# Caenorhabditis elegans RAB family (rab-7)

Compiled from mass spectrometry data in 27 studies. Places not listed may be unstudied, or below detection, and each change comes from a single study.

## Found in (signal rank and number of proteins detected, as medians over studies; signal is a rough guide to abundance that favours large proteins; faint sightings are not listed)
- young adult [rank 780 of 4900 (3 studies, 510 to 2300)]
- whole body [rank 810 of 5100 (5 studies, 370 to 1000)]
- intestine [rank 550 of 2100 (1 study)]
- dauer larva [rank 690 of 3100 (1 study)]
- whole animal [rank 880 of 4700 (4 studies, 640 to 1300)]
- whole organism [rank 880 of 4100 (6 studies, 480 to 1800)]
- larva [rank 860 of 3300 (1 study)]
- gonad [rank 760 of 2500 (1 study)]
- embryo [rank 930 of 1900 (1 study)]
- whole worm [rank 840 of 1400 (1 study)]
- L4 larva [rank 1100 of 1700 (1 study)]
- adult worm [rank 1200 of 2100 (1 study)]

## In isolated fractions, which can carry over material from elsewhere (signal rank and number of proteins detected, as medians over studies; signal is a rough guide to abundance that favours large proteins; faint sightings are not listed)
- whole-animal lysate, insoluble fraction [rank 600 of 2700 (1 study)]
- whole animal, polysomes [rank 630 of 2900 (1 study)]
- whole animal, insoluble fraction [rank 950 of 3900 (1 study)]
- whole-animal lysate, soluble fraction [rank 1100 of 4000 (1 study)]

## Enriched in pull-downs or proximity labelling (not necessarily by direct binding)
- GFP-Trap pull-downs from Caenorhabditis elegans | GCN-1 pull-down vs N2 control | 2.4-fold (n=3)
- antiserum co-immunoprecipitations from lysate of mixed-stage Caenorhabditis elegans worms | Sip1 pull-down vs pre-immune serum control, at 37 °C | 2.4-fold (n=3)
- antiserum co-immunoprecipitations from lysate of mixed-stage Caenorhabditis elegans worms | Hsp16.2 pull-down vs pre-immune serum control, at 37 °C | 3.2-fold (n=3)
- TurboID proximity-labelling pull-downs from adult Caenorhabditis elegans | TurboID::NPP-14 pull-down vs TurboID::PIE-1 3'UTR control | 2-fold (n=3)

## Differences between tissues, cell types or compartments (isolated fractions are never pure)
- Caenorhabditis elegans | gonad vs intestine, single-worm tissue | 2.3-fold lower (n=6)
- Caenorhabditis elegans | gonad vs intestine, tissue pooled from five worms | 11-fold lower (n=4)
- Caenorhabditis elegans | gonad vs intestine | 2.8-fold lower (n=3)